== Metabolites identified in mouse cecum tissue from uninfected controls in a Chagas disease study ==

Cecum tissue was taken from uninfected control mice in a study of Chagas disease, the infection caused by the protozoan parasite Trypanosoma cruzi, which can persist in the gut wall. Controls were sampled alongside infected mice at an early (12-day) and a late (89-day) time point. Tissue extracts were analysed by reverse-phase liquid chromatography with positive-mode tandem mass spectrometry, and compounds were named by matching fragment spectra to reference libraries.

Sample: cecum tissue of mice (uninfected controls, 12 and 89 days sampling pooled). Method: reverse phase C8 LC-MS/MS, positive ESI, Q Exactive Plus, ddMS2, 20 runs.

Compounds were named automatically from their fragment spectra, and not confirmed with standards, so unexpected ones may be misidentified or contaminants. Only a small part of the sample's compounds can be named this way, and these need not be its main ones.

Arginine: found in 20 of 20 runs
Glutamic acid: found in 20 of 20 runs
Glycerophosphocholine: found in 20 of 20 runs
Methionine: found in 20 of 20 runs
Tryptophan: found in 20 of 20 runs
Glycyl-phenylalanine: found in 17 of 20 runs
Serylphenylalanine: found in 11 of 20 runs
CAR 2:0: found in 9 of 20 runs
Spermine: found in 8 of 20 runs
Thr-Phe: found in 8 of 20 runs
N-Acetylmethionine: found in 7 of 20 runs
Spermidine: found in 6 of 20 runs
Cholic acid: found in 5 of 20 runs
Pantothenic acid: found in 4 of 20 runs
Threonine: found in 3 of 20 runs
Citrulline: found in 2 of 20 runs
Glu-Tyr: found in 2 of 20 runs
N1-Acetylspermidine: found in 2 of 20 runs

Amino acids such as arginine, glutamate, methionine and tryptophan were identified in every run, as was glycerophosphocholine, a breakdown product of membrane phosphatidylcholine. Several short dipeptides and the polyamines spermidine and spermine also appear. Cholic acid, a primary bile acid, reflects the bile acid traffic through the gut.